**PRT1 – Eukaryotic translation initiation factor 3 subunit B in Rhodotorula toruloides**

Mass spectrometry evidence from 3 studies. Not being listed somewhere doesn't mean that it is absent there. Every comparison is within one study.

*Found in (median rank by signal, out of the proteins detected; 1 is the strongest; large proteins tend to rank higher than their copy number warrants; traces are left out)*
- cultured cells | #450 of 2800 (3 studies, 280 to 900)

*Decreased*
- Rhodotorula toruloides cells grown on xylose in batch bioreactors | 120 h stationary phase vs 48 h exponential phase | 1.7-fold (n=3)
- Rhodotorula toruloides cells grown on xylose in batch bioreactors | 168 h late stationary phase vs 48 h exponential phase | 1.7-fold (n=3)